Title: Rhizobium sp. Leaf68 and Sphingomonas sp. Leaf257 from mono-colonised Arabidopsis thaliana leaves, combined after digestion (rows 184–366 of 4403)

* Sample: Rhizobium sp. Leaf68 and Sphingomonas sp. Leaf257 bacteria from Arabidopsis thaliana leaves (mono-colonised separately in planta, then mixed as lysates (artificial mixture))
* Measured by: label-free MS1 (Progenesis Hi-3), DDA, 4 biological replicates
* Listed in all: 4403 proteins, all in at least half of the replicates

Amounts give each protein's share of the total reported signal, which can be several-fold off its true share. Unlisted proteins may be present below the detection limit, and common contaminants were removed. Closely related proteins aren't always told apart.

* 1736309.3.peg.1260, Cysteine synthase (EC 2.5.1.47) from Sphingomonas sp. Leaf257	880 ppm
* 1736231.3.peg.3563, ABC-type amino acid transport/signal transduction system, periplasmic component/domain from Rhizobium sp. Leaf68	870 ppm
* 1736309.3.peg.3451, 3-oxoacyl-[acyl-carrier-protein] synthase, KASII (EC 2.3.1.179) from Sphingomonas sp. Leaf257	870 ppm
* 1736231.3.peg.2025, Acetolactate synthase large subunit (EC 2.2.1.6) from Rhizobium sp. Leaf68	870 ppm
* 1736231.3.peg.3743, Aconitate hydratase (EC 4.2.1.3) from Rhizobium sp. Leaf68	860 ppm
* 1736309.3.peg.3702, Phosphoglycerate kinase (EC 2.7.2.3) from Sphingomonas sp. Leaf257	860 ppm
* 1736309.3.peg.2353, Inosine-5'-monophosphate dehydrogenase (EC 1.1.1.205) / CBS domain from Sphingomonas sp. Leaf257	860 ppm
* 1736231.3.peg.1540, Tol-Pal system peptidoglycan-associated lipoprotein PAL from Rhizobium sp. Leaf68	860 ppm
* 1736309.3.peg.1499, TonB-dependent receptor from Sphingomonas sp. Leaf257	850 ppm
* 1736231.3.peg.3377, 2,5-dioxovalerate dehydrogenase (EC 1.2.1.26) from Rhizobium sp. Leaf68	850 ppm
* 1736231.3.peg.1136, Sulfate and thiosulfate binding protein CysP from Rhizobium sp. Leaf68	840 ppm
* 1736231.3.peg.304, Cell division trigger factor (EC 5.2.1.8) from Rhizobium sp. Leaf68	840 ppm
* 1736231.3.peg.1481, Pyruvate kinase (EC 2.7.1.40) from Rhizobium sp. Leaf68	840 ppm
* 1736309.3.peg.2431, hypothetical protein from Sphingomonas sp. Leaf257	840 ppm
* 1736231.3.peg.4535, O-acetylhomoserine sulfhydrylase (EC 2.5.1.49) @ O-succinylhomoserine sulfhydrylase (EC 2.5.1.48) from Rhizobium sp. Leaf68	830 ppm
* 1736309.3.peg.1262, Pyruvate dehydrogenase E1 component alpha subunit (EC 1.2.4.1) from Sphingomonas sp. Leaf257	830 ppm
* 1736309.3.peg.1349, FIG00580569: hypothetical protein from Sphingomonas sp. Leaf257	820 ppm
* 1736309.3.peg.2219, Tyrosine-protein kinase (EC 2.7.10.2) from Sphingomonas sp. Leaf257	820 ppm
* 1736309.3.peg.3122, FIG01423360: glycoside hydrolase from Sphingomonas sp. Leaf257	810 ppm
* 1736231.3.peg.4237, SSU ribosomal protein S1p from Rhizobium sp. Leaf68	810 ppm
* 1736231.3.peg.1042, Cell-division control histidine kinase PdhS from Rhizobium sp. Leaf68	800 ppm
* 1736309.3.peg.1544, DNA protection during starvation protein from Sphingomonas sp. Leaf257	800 ppm
* 1736309.3.peg.1471, LSU ribosomal protein L1p (L10Ae) from Sphingomonas sp. Leaf257	800 ppm
* 1736309.3.peg.3025, Peptidyl-prolyl cis-trans isomerase (EC 5.2.1.8) from Sphingomonas sp. Leaf257	800 ppm
* 1736309.3.peg.1472, LSU ribosomal protein L11p (L12e) from Sphingomonas sp. Leaf257	800 ppm
* 1736231.3.peg.564, SSU ribosomal protein S6p from Rhizobium sp. Leaf68	800 ppm
* 1736309.3.peg.4221, LSU ribosomal protein L31p @ LSU ribosomal protein L31p, zinc-independent from Sphingomonas sp. Leaf257	800 ppm
* 1736309.3.peg.3037, Electron transfer flavoprotein, alpha subunit from Sphingomonas sp. Leaf257	800 ppm
* 1736231.3.peg.1241, Transaldolase (EC 2.2.1.2) from Rhizobium sp. Leaf68	790 ppm
* 1736231.3.peg.3532, hypothetical protein from Rhizobium sp. Leaf68	790 ppm
* 1736231.3.peg.3054, Ribosome hibernation promoting factor Hpf from Rhizobium sp. Leaf68	790 ppm
* 1736309.3.peg.1290, SSU ribosomal protein S9p (S16e) from Sphingomonas sp. Leaf257	790 ppm
* 1736309.3.peg.1476, Transcription antitermination protein NusG from Sphingomonas sp. Leaf257	780 ppm
* 1736231.3.peg.1208, LSU ribosomal protein L10p (P0) from Rhizobium sp. Leaf68	780 ppm
* 1736309.3.peg.3323, Bacterioferritin (EC 1.16.3.1) from Sphingomonas sp. Leaf257	780 ppm
* 1736309.3.peg.337, LSU ribosomal protein L17p from Sphingomonas sp. Leaf257	770 ppm
* 1736309.3.peg.1933, Alanine dehydrogenase (EC 1.4.1.1) from Sphingomonas sp. Leaf257	770 ppm
* 1736309.3.peg.1498, NADP-dependent malic enzyme (EC 1.1.1.40) from Sphingomonas sp. Leaf257	760 ppm
* 1736309.3.peg.2947, Argininosuccinate synthase (EC 6.3.4.5) from Sphingomonas sp. Leaf257	760 ppm
* 1736231.3.peg.3372, ABC transporter, substrate-binding protein (cluster 5, nickel/peptides/opines) from Rhizobium sp. Leaf68	760 ppm
* 1736231.3.peg.2099, LSU ribosomal protein L15p (L27Ae) from Rhizobium sp. Leaf68	760 ppm
* 1736309.3.peg.2427, Enolase (EC 4.2.1.11) from Sphingomonas sp. Leaf257	750 ppm
* 1736309.3.peg.2734, Organic hydroperoxide resistance protein from Sphingomonas sp. Leaf257	750 ppm
* 1736309.3.peg.452, SSU ribosomal protein S12p (S23e) from Sphingomonas sp. Leaf257	750 ppm
* 1736231.3.peg.3761, LSU ribosomal protein L19p from Rhizobium sp. Leaf68	750 ppm
* 1736309.3.peg.900, LSU ribosomal protein L28p @ LSU ribosomal protein L28p, zinc-independent from Sphingomonas sp. Leaf257	740 ppm
* 1736231.3.peg.436, DNA-binding protein HU-beta from Rhizobium sp. Leaf68	740 ppm
* 1736231.3.peg.1551, D-3-phosphoglycerate dehydrogenase (EC 1.1.1.95) from Rhizobium sp. Leaf68	740 ppm
* 1736309.3.peg.3263, Succinate dehydrogenase iron-sulfur protein (EC 1.3.5.1) from Sphingomonas sp. Leaf257	740 ppm
* 1736309.3.peg.1894, Dihydrolipoamide dehydrogenase of pyruvate dehydrogenase complex (EC 1.8.1.4) from Sphingomonas sp. Leaf257	730 ppm
* 1736231.3.peg.2105, DNA-directed RNA polymerase alpha subunit (EC 2.7.7.6) from Rhizobium sp. Leaf68	730 ppm
* 1736309.3.peg.4158, hypothetical protein from Sphingomonas sp. Leaf257	730 ppm
* 1736309.3.peg.435, LSU ribosomal protein L5p (L11e) from Sphingomonas sp. Leaf257	730 ppm
* 1736309.3.peg.465, Peptidyl-prolyl cis-trans isomerase (EC 5.2.1.8) from Sphingomonas sp. Leaf257	730 ppm
* 1736309.3.peg.3973, FIG000875: Thioredoxin domain-containing protein EC-YbbN from Sphingomonas sp. Leaf257	730 ppm
* 1736231.3.peg.1962, UDP-N-acetylmuramoyl-L-alanine--D-glutamate ligase (EC 6.3.2.9) from Rhizobium sp. Leaf68	720 ppm
* 1736231.3.peg.3971, Taurine ABC transporter, substrate-binding protein TauA from Rhizobium sp. Leaf68	720 ppm
* 1736309.3.peg.2958, Aspartate aminotransferase (EC 2.6.1.1) from Sphingomonas sp. Leaf257	710 ppm
* 1736231.3.peg.1931, RidA/YER057c/UK114 superfamily, group 2, YoaB-like protein from Rhizobium sp. Leaf68	710 ppm
* 1736309.3.peg.295, hypothetical protein from Sphingomonas sp. Leaf257	710 ppm
* 1736231.3.peg.1615, gamma-aminobutyric acid ABC transporter, substrate-binding protein from Rhizobium sp. Leaf68	710 ppm
* 1736309.3.peg.499, Phosphoserine aminotransferase (EC 2.6.1.52) from Sphingomonas sp. Leaf257	700 ppm
* 1736309.3.peg.3456, SSU ribosomal protein S6p from Sphingomonas sp. Leaf257	690 ppm
* 1736231.3.peg.82, Dihydrolipoamide dehydrogenase of pyruvate dehydrogenase complex (EC 1.8.1.4) from Rhizobium sp. Leaf68	690 ppm
* 1736309.3.peg.448, SSU ribosomal protein S10p (S20e) from Sphingomonas sp. Leaf257	690 ppm
* 1736231.3.peg.3173, Cold shock protein of CSP family from Rhizobium sp. Leaf68	690 ppm
* 1736231.3.peg.3051, Lipopolysaccharide export system protein LptA from Rhizobium sp. Leaf68	690 ppm
* 1736309.3.peg.2374, Aspartyl-tRNA synthetase (EC 6.1.1.12) @ Aspartyl-tRNA(Asn) synthetase (EC 6.1.1.23) from Sphingomonas sp. Leaf257	690 ppm
* 1736231.3.peg.1198, SSU ribosomal protein S7p (S5e) from Rhizobium sp. Leaf68	690 ppm
* 1736231.3.peg.3389, Glutathione synthetase (EC 6.3.2.3) from Rhizobium sp. Leaf68	680 ppm
* 1736231.3.peg.2562, hypothetical protein from Rhizobium sp. Leaf68	680 ppm
* 1736309.3.peg.1676, LSU ribosomal protein L19p from Sphingomonas sp. Leaf257	680 ppm
* 1736231.3.peg.808, Organic hydroperoxide resistance protein from Rhizobium sp. Leaf68	680 ppm
* 1736231.3.peg.2010, hypothetical protein from Rhizobium sp. Leaf68	680 ppm
* 1736309.3.peg.1863, Cell division protein FtsZ from Sphingomonas sp. Leaf257	680 ppm
* 1736309.3.peg.1405, ABC transporter, substrate-binding protein (cluster 4, leucine/isoleucine/valine/benzoate) from Sphingomonas sp. Leaf257	680 ppm
* 1736309.3.peg.2930, Aldehyde dehydrogenase (EC 1.2.1.3) from Sphingomonas sp. Leaf257	680 ppm
* 1736309.3.peg.432, LSU ribosomal protein L6p (L9e) from Sphingomonas sp. Leaf257	680 ppm
* 1736231.3.peg.791, Branched-chain amino acid aminotransferase (EC 2.6.1.42) from Rhizobium sp. Leaf68	680 ppm
* 1736231.3.peg.451, LSU ribosomal protein L13p (L13Ae) from Rhizobium sp. Leaf68	680 ppm
* 1736309.3.peg.2595, Catalase KatE-intracellular protease (EC 1.11.1.6) from Sphingomonas sp. Leaf257	670 ppm
* 1736231.3.peg.3155, Cysteine synthase (EC 2.5.1.47) from Rhizobium sp. Leaf68	670 ppm
* 1736309.3.peg.3376, Xylose isomerase (EC 5.3.1.5) from Sphingomonas sp. Leaf257	670 ppm
* 1736309.3.peg.3255, Periplasmic aromatic aldehyde oxidoreductase, FAD binding subunit YagS from Sphingomonas sp. Leaf257	670 ppm
* 1736309.3.peg.1882, hypothetical protein from Sphingomonas sp. Leaf257	670 ppm
* 1736309.3.peg.976, Glucans biosynthesis protein D precursor from Sphingomonas sp. Leaf257	660 ppm
* 1736309.3.peg.4116, Biotin carboxyl carrier protein of acetyl-CoA carboxylase from Sphingomonas sp. Leaf257	660 ppm
* 1736309.3.peg.3442, N-acetyl-gamma-glutamyl-phosphate reductase (EC 1.2.1.38) from Sphingomonas sp. Leaf257	660 ppm
* 1736231.3.peg.1466, Protein QmcA (possibly involved in integral membrane quality control) from Rhizobium sp. Leaf68	650 ppm
* 1736309.3.peg.1291, LSU ribosomal protein L13p (L13Ae) from Sphingomonas sp. Leaf257	650 ppm
* 1736309.3.peg.1492, LemA family protein from Sphingomonas sp. Leaf257	650 ppm
* 1736231.3.peg.1140, hypothetical protein from Rhizobium sp. Leaf68	640 ppm
* 1736309.3.peg.543, Dihydroorotase (EC 3.5.2.3) from Sphingomonas sp. Leaf257	640 ppm
* 1736309.3.peg.340, SSU ribosomal protein S13p (S18e) from Sphingomonas sp. Leaf257	640 ppm
* 1736231.3.peg.3120, SSU ribosomal protein S15p (S13e) from Rhizobium sp. Leaf68	640 ppm
* 1736309.3.peg.1099, Catalase-peroxidase KatG (EC 1.11.1.21) from Sphingomonas sp. Leaf257	640 ppm
* 1736309.3.peg.2826, hypothetical protein from Sphingomonas sp. Leaf257	640 ppm
* 1736309.3.peg.2009, Pyruvate,phosphate dikinase (EC 2.7.9.1) from Sphingomonas sp. Leaf257	620 ppm
* 1736309.3.peg.1787, DNA-binding protein HU-beta from Sphingomonas sp. Leaf257	620 ppm
* 1736309.3.peg.993, Transcription termination protein NusA from Sphingomonas sp. Leaf257	620 ppm
* 1736231.3.peg.51, Mll0513 protein from Rhizobium sp. Leaf68	620 ppm
* 1736309.3.peg.1251, D-alanyl-D-alanine carboxypeptidase (EC 3.4.16.4) from Sphingomonas sp. Leaf257	610 ppm
* 1736231.3.peg.926, hypothetical protein from Rhizobium sp. Leaf68	610 ppm
* 1736231.3.peg.287, hypothetical protein from Rhizobium sp. Leaf68	610 ppm
* 1736309.3.peg.3127, HflK protein from Sphingomonas sp. Leaf257	610 ppm
* 1736309.3.peg.1818, Acetolactate synthase small subunit (EC 2.2.1.6) from Sphingomonas sp. Leaf257	600 ppm
* 1736231.3.peg.3290, Serine hydroxymethyltransferase (EC 2.1.2.1) from Rhizobium sp. Leaf68	600 ppm
* 1736309.3.peg.3630, Peroxiredoxin from Sphingomonas sp. Leaf257	600 ppm
* 1736309.3.peg.439, LSU ribosomal protein L29p (L35e) from Sphingomonas sp. Leaf257	600 ppm
* 1736309.3.peg.3247, hypothetical protein from Sphingomonas sp. Leaf257	600 ppm
* 1736231.3.peg.3924, Thioredoxin from Rhizobium sp. Leaf68	600 ppm
* 1736309.3.peg.220, Inner membrane component of TAM transport system from Sphingomonas sp. Leaf257	600 ppm
* 1736231.3.peg.2165, Citrate synthase (si) (EC 2.3.3.1) from Rhizobium sp. Leaf68	600 ppm
* 1736231.3.peg.2532, Intracellular protease from Rhizobium sp. Leaf68	590 ppm
* 1736309.3.peg.156, Branched-chain amino acid dehydrogenase [deaminating] (EC 1.4.1.9)(EC 1.4.1.23) from Sphingomonas sp. Leaf257	590 ppm
* 1736231.3.peg.1515, Transketolase (EC 2.2.1.1) from Rhizobium sp. Leaf68	590 ppm
* 1736231.3.peg.4094, Electron transfer flavoprotein, alpha subunit from Rhizobium sp. Leaf68	590 ppm
* 1736309.3.peg.1802, Aspartyl-tRNA(Asn) amidotransferase subunit A (EC 6.3.5.6) @ Glutamyl-tRNA(Gln) amidotransferase subunit A (EC 6.3.5.7) from Sphingomonas sp. Leaf257	590 ppm
* 1736231.3.peg.3125, Translation initiation factor 2 from Rhizobium sp. Leaf68	580 ppm
* 1736309.3.peg.985, SSU ribosomal protein S15p (S13e) from Sphingomonas sp. Leaf257	580 ppm
* 1736309.3.peg.3689, NADH-ubiquinone oxidoreductase chain E (EC 1.6.5.3) from Sphingomonas sp. Leaf257	580 ppm
* 1736231.3.peg.3119, Polyribonucleotide nucleotidyltransferase (EC 2.7.7.8) from Rhizobium sp. Leaf68	580 ppm
* 1736309.3.peg.1989, Glycine dehydrogenase [decarboxylating] (glycine cleavage system P2 protein) (EC 1.4.4.2) from Sphingomonas sp. Leaf257	580 ppm
* 1736309.3.peg.3687, NADH-ubiquinone oxidoreductase chain G (EC 1.6.5.3) from Sphingomonas sp. Leaf257	570 ppm
* 1736231.3.peg.1143, hypothetical protein from Rhizobium sp. Leaf68	570 ppm
* 1736231.3.peg.2089, SSU ribosomal protein S17p (S11e) from Rhizobium sp. Leaf68	570 ppm
* 1736231.3.peg.2724, Catalase KatE-intracellular protease (EC 1.11.1.6) from Rhizobium sp. Leaf68	570 ppm
* 1736309.3.peg.698, Glucose-6-phosphate isomerase (EC 5.3.1.9) from Sphingomonas sp. Leaf257	560 ppm
* 1736231.3.peg.37, Peptidyl-prolyl cis-trans isomerase (EC 5.2.1.8) from Rhizobium sp. Leaf68	560 ppm
* 1736309.3.peg.442, LSU ribosomal protein L22p (L17e) from Sphingomonas sp. Leaf257	560 ppm
* 1736231.3.peg.505, Cystathionine beta-synthase (EC 4.2.1.22) from Rhizobium sp. Leaf68	560 ppm
* 1736309.3.peg.3458, LSU ribosomal protein L9p from Sphingomonas sp. Leaf257	560 ppm
* 1736309.3.peg.1397, Heat shock protein GrpE from Sphingomonas sp. Leaf257	550 ppm
* 1736309.3.peg.3069, S-adenosylmethionine synthetase (EC 2.5.1.6) from Sphingomonas sp. Leaf257	550 ppm
* 1736231.3.peg.2178, SSU ribosomal protein S2p (SAe) from Rhizobium sp. Leaf68	550 ppm
* 1736309.3.peg.3090, GTP-binding protein TypA/BipA from Sphingomonas sp. Leaf257	540 ppm
* 1736231.3.peg.439, ATP-dependent Clp protease proteolytic subunit ClpP (EC 3.4.21.92) from Rhizobium sp. Leaf68	540 ppm
* 1736231.3.peg.156, Conserved membrane protein in copper uptake, YcnI / Copper metallochaperone PCu(A)C, inserts Cu(I) into cytochrome oxidase subunit II from Rhizobium sp. Leaf68	540 ppm
* 1736231.3.peg.341, Universal stress protein UspA and related nucleotide-binding proteins from Rhizobium sp. Leaf68	540 ppm
* 1736231.3.peg.3081, 3-oxoacyl-[acyl-carrier-protein] synthase, KASI (EC 2.3.1.41) from Rhizobium sp. Leaf68	540 ppm
* 1736231.3.peg.3643, Efflux ABC transporter, permease/ATP-binding protein from Rhizobium sp. Leaf68	540 ppm
* 1736309.3.peg.4216, Multidrug efflux system EmrAB-OMF, membrane fusion component EmrA from Sphingomonas sp. Leaf257	530 ppm
* 1736309.3.peg.63, UTP--glucose-1-phosphate uridylyltransferase (EC 2.7.7.9) from Sphingomonas sp. Leaf257	530 ppm
* 1736231.3.peg.3805, Glutathione S-transferase (EC 2.5.1.18) from Rhizobium sp. Leaf68	530 ppm
* 1736309.3.peg.1846, DNA-directed RNA polymerase specialized sigma subunit, sigma24-like from Sphingomonas sp. Leaf257	530 ppm
* 1736309.3.peg.3191, TonB-dependent receptor from Sphingomonas sp. Leaf257	530 ppm
* 1736309.3.peg.428, LSU ribosomal protein L15p (L27Ae) from Sphingomonas sp. Leaf257	520 ppm
* 1736309.3.peg.1929, Cell cycle transcriptional regulator CtrA from Sphingomonas sp. Leaf257	520 ppm
* 1736309.3.peg.817, 2,5-dioxovalerate dehydrogenase (EC 1.2.1.26) from Sphingomonas sp. Leaf257	520 ppm
* 1736309.3.peg.3326, hypothetical protein from Sphingomonas sp. Leaf257	520 ppm
* 1736309.3.peg.3447, 4-hydroxy-2-oxoglutarate aldolase (EC 4.1.3.16) @ 2-dehydro-3-deoxyphosphogluconate aldolase (EC 4.1.2.14) from Sphingomonas sp. Leaf257	520 ppm
* 1736231.3.peg.3431, Uncharacterized MFS-type transporter from Rhizobium sp. Leaf68	520 ppm
* 1736231.3.peg.3305, Aspartate-semialdehyde dehydrogenase (EC 1.2.1.11) from Rhizobium sp. Leaf68	520 ppm
* 1736231.3.peg.1468, 5'-nucleotidase (EC 3.1.3.5) from Rhizobium sp. Leaf68	520 ppm
* 1736309.3.peg.918, Ribonuclease D related protein from Sphingomonas sp. Leaf257	520 ppm
* 1736231.3.peg.1746, Leucine-specific ABC transporter, substrate-binding protein LivK (TC 3.A.1.4.1) from Rhizobium sp. Leaf68	520 ppm
* 1736309.3.peg.80, Oxidoreductase, short-chain dehydrogenase/reductase family from Sphingomonas sp. Leaf257	520 ppm
* 1736231.3.peg.3907, Protein-export protein SecB (maintains pre-export unfolded state) from Rhizobium sp. Leaf68	510 ppm
* 1736231.3.peg.1205, DNA-directed RNA polymerase beta subunit (EC 2.7.7.6) from Rhizobium sp. Leaf68	510 ppm
* 1736231.3.peg.1065, alpha-glucoside ABC transporter, substrate-binding protein AglE from Rhizobium sp. Leaf68	510 ppm
* 1736231.3.peg.1279, 4-hydroxy-2-oxoglutarate aldolase (EC 4.1.3.16) @ 2-dehydro-3-deoxyphosphogluconate aldolase (EC 4.1.2.14) from Rhizobium sp. Leaf68	510 ppm
* 1736231.3.peg.2530, Exopolysaccharide production protein ExoF precursor from Rhizobium sp. Leaf68	510 ppm
* 1736231.3.peg.675, ABC transporter, substrate-binding protein (cluster 3, basic aa/glutamine/opines) from Rhizobium sp. Leaf68	510 ppm
* 1736309.3.peg.3809, Aspartokinase (EC 2.7.2.4) from Sphingomonas sp. Leaf257	510 ppm
* 1736231.3.peg.3189, Chaperone protein DnaK from Rhizobium sp. Leaf68	500 ppm
* 1736309.3.peg.903, Acetoacetyl-CoA reductase (EC 1.1.1.36) from Sphingomonas sp. Leaf257	500 ppm
* 1736309.3.peg.1653, Membrane fusion component of MSF-type tripartite multidrug efflux system from Sphingomonas sp. Leaf257	500 ppm
* 1736231.3.peg.2180, Translation elongation factor Ts from Rhizobium sp. Leaf68	500 ppm
* 1736231.3.peg.3024, S-adenosylmethionine synthetase (EC 2.5.1.6) from Rhizobium sp. Leaf68	500 ppm
* 1736231.3.peg.2139, ABC transporter, substrate-binding protein (cluster 3, basic aa/glutamine/opines) from Rhizobium sp. Leaf68	500 ppm
* 1736309.3.peg.4232, SSU ribosomal protein S2p (SAe) from Sphingomonas sp. Leaf257	500 ppm
* 1736309.3.peg.3515, Sulfate and thiosulfate binding protein CysP from Sphingomonas sp. Leaf257	500 ppm
* 1736309.3.peg.407, Fructokinase (EC 2.7.1.4) from Sphingomonas sp. Leaf257	500 ppm
* 1736309.3.peg.171, hypothetical protein from Sphingomonas sp. Leaf257	500 ppm
* 1736231.3.peg.4150, hypothetical protein from Rhizobium sp. Leaf68	490 ppm
* 1736309.3.peg.845, SSU ribosomal protein S4p (S9e) @ SSU ribosomal protein S4p (S9e), zinc-independent from Sphingomonas sp. Leaf257	490 ppm
* 1736309.3.peg.1350, Dye-decolorizing peroxidase (EC 1.11.1.7) from Sphingomonas sp. Leaf257	490 ppm
* 1736231.3.peg.4003, Sensory box sensor histidine kinase/response regulator from Rhizobium sp. Leaf68	490 ppm
* 1736231.3.peg.2141, Mlr2412 protein from Rhizobium sp. Leaf68	480 ppm
* 1736309.3.peg.2483, Alkyl hydroperoxide reductase AhpD (EC 1.11.1.15) from Sphingomonas sp. Leaf257	480 ppm
* 1736309.3.peg.2023, Adenylosuccinate lyase (EC 4.3.2.2) @ SAICAR lyase (EC 4.3.2.2) from Sphingomonas sp. Leaf257	480 ppm
* 1736309.3.peg.690, hypothetical protein from Sphingomonas sp. Leaf257	480 ppm
* 1736309.3.peg.351, ATP synthase gamma chain (EC 3.6.3.14) from Sphingomonas sp. Leaf257	480 ppm